# NADH-ubiquinone oxidoreductase chain 1 (mt:ND1), Drosophila melanogaster

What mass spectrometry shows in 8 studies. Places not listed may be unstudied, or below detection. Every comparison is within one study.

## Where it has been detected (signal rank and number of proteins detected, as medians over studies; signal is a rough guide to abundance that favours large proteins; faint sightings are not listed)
* whole body	rank 830 of 4300 (2 studies, 470 to 1200)
* flight muscle	rank 890 of 2200 (1 study)
* head	rank 1700 of 6200 (2 studies, 710 to 2700)

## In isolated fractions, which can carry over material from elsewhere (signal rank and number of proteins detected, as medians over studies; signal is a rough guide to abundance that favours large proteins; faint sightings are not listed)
* embryo, nucleus	rank 700 of 3600 (1 study)

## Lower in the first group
* POLγ exonuclease-deficient mtDNA mutator vs tamas wild-type control [fat body of third instar Drosophila melanogaster larvae]: 2.6x (n=4)
* P. entomophila infection (16 h) vs uninfected [dissected guts of adult male Drosophila melanogaster]: 2.3x (n=5)
* P. entomophila infection (16 h) vs uninfected [dissected guts of adult female Drosophila melanogaster]: 3.2x (n=5)
* POLγ exonuclease-deficient mtDNA mutator vs tamas wild-type control [whole third instar Drosophila melanogaster larvae]: 2.1x (n=4)
* 0 h RPF vs -4 h RPF [midguts of w1118 Drosophila melanogaster animals]: 1.8x (n=4)
* germ-free vs conventionally reared [whole Drosophila melanogaster flies]: 1.8x (n=3)